== Cavia porcellus Coch, Coagulation factor C ==

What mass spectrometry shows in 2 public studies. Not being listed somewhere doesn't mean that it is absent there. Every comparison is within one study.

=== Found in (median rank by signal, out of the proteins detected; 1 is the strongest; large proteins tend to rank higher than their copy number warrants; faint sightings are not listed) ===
- cochlea | rank 5 of 1300 (1 study)
- sclera | rank 11 of 6100 (1 study)
- choroid | rank 2700 of 6700 (1 study)